## Ubxn1, UBX domain-containing protein 1 in Rattus norvegicus

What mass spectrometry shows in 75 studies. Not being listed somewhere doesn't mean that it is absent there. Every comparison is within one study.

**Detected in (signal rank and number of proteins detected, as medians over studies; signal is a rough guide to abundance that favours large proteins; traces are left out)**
• PC12 cells; #600 of 3600 (3 studies, 410 to 1200)
• oligodendrocyte precursor cells; #590 of 3400 (1 study)
• plantaris muscle; #370 of 1100 (1 study)
• INS-1 832/13 cells; #670 of 3200 (1 study)
• cerebellar white matter; #870 of 4900 (1 study)
• INS-1E cells; #1100 of 6300 (2 studies, 930 to 1300)
• INS-1 cells; #1000 of 5000 (1 study)
• cultured neuronal cells; #1100 of 6300 (1 study)
• cerebellum molecular layer; #1000 of 5100 (1 study)
• heart primordium; #1300 of 7200 (1 study)
• primitive heart tube; #1300 of 7100 (1 study)
• testis; #860 of 2900 (3 studies, 520 to 890)
• trigeminal ganglion; #1200 of 4800 (1 study)
• cardiac fibroblasts; #890 of 2800 (1 study)
• cerebrospinal fluid; #540 of 990 (1 study)
• astrocytes; #1100 of 3700 (1 study)
• brain; #1200 of 3900 (3 studies, 380 to 2100)
• spleen; #980 of 2600 (1 study)
• right atrium; #1500 of 5700 (1 study)
• skeletal muscle; #1000 of 2600 (2 studies, 840 to 1200)
• left ventricle; #1500 of 5400 (1 study)
• cardiomyocytes; #1300 of 4000 (3 studies, 940 to 2600)
• left atrium; #1600 of 5600 (1 study)
• heart; #1400 of 4200 (9 studies, middle half 1300 to 1700)
• right ventricle; #1600 of 5300 (1 study)
• C6 cells; #800 of 1300 (1 study)
• muscle; #860 of 1400 (1 study)
• cortical neurons; #1600 of 4700 (1 study)
• kidney; #1700 of 5100 (5 studies, 1500 to 1800)
• spermatids; #1500 of 4200 (1 study)
• NR8383 macrophages; #850 of 1300 (1 study)
• lung; #1700 of 5100 (3 studies, 1300 to 1700)
• thymus; #1500 of 3800 (1 study)
• nucleus accumbens; #1900 of 5900 (2 studies, 1400 to 2400)
• neocortex; #1400 of 3300 (1 study)
• ovary; #1300 of 2400 (1 study)
• visual cortex; #1200 of 1900 (1 study)
• hippocampus; #2100 of 5600 (5 studies, 1900 to 3300)
• spermatocytes; #1800 of 4300 (1 study)
• heart left ventricle; #1700 of 3600 (2 studies, 1500 to 1900)
• Sertoli cells; #1900 of 4400 (1 study)
• liver; #1600 of 3400 (9 studies, middle half 1400 to 1800)
• heart ventricle; #1300 of 2100 (1 study)
• medial amygdala; #2000 of 4500 (1 study)
• kidney tubules; #2500 of 5900 (1 study)
• neurointermediate lobe of pituitary; #2800 of 7400 (2 studies, 2800 to 2900)
• prostate; #2100 of 3900 (1 study)
• lateral septum; #2100 of 3800 (1 study)
• bone marrow mesenchymal stromal cells; #2900 of 7300 (1 study)
• spinal cord; #2600 of 5500 (4 studies, 1700 to 3700)
• submandibular gland; #2400 of 4700 (1 study)
• glomerulus; #2800 of 6200 (1 study)
• frontal cortex; #2800 of 5800 (2 studies, 1900 to 3600)
• atrial cardiomyocytes; #2700 of 4400 (1 study)
• medial prefrontal cortex; #2700 of 4500 (1 study)
• NR8383 cells; #2500 of 3700 (2 studies, 870 to 4200)
• R28 cells; #2900 of 4200 (1 study)

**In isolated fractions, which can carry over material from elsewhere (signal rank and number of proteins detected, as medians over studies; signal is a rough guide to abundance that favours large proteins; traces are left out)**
• INS-1E cells, cytoplasm; #470 of 6800 (1 study)

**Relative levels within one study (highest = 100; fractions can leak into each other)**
• testis 100, skeletal muscle 85, spleen 62, liver 37, down to brain 18
• testis 100, skeletal muscle 32, kidney 26, lung 23
• fractions of INS-1E cells: cytoplasm 100, whole 32, nucleus 2, membranes 1

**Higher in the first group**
• membrane-enriched fraction of rat L6 myoblast cell line differentiated into myotubes; 3 days of differentiation vs undifferentiated myoblasts: 1.6-fold (n=3)
• membrane-enriched fraction of rat L6 myoblast cell line differentiated into myotubes; 7-day myotubes vs undifferentiated myoblasts: 1.9-fold (n=3)

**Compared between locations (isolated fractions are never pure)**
• Rattus norvegicus; cardiac fibroblasts vs cardiomyocytes: 1.7-fold higher (n=3)
• Rattus norvegicus INS-1E cells; cytoplasm vs total lysate: 2.2-fold higher (n=3)
• Rattus norvegicus INS-1E cells; membrane fraction vs total lysate: 41-fold lower (n=3)
• Rattus norvegicus INS-1E cells; nucleus vs total lysate: 19-fold lower (n=3)
• Rattus norvegicus; skeletal muscle vs liver, both fresh frozen: 2.6-fold higher (n=4)
• Rattus norvegicus; skeletal muscle vs heart: 3-fold higher (n=8, technical repeats)
• Rattus norvegicus; testis vs liver, both fresh frozen: 3.5-fold higher (n=4)
• Rattus norvegicus; testis vs kidney: 3.9-fold higher (n=4)

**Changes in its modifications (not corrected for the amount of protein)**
• S199 phosphorylation (Q499N6): differentiated rat L6 myotubes; hyperosmotic stress vs untreated: 1.7-fold higher (n=3)